# Ms4a3 – Membrane-spanning 4-domains subfamily A member 3 in Mus musculus

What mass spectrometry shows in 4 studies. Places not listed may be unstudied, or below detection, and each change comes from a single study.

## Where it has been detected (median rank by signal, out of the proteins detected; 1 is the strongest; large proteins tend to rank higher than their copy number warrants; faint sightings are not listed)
- hematopoietic progenitor cells [no. 1100 of 6600 (1 study)]
- lung neutrophils [no. 920 of 4200 (1 study)]
- Hoxb8-derived neutrophils [no. 960 of 3900 (1 study)]
- bone marrow neutrophils [no. 1500 of 4200 (1 study)]
- Hoxb8 progenitor cells [no. 2300 of 4800 (1 study)]

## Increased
- neutrophils differentiated from mouse Hoxb8 cells for 4 days vs mouse Hoxb8 cell-derived progenitors, before differentiation; day 4 neutrophils vs day 0 progenitors, control cells: 3.5-fold (n=3)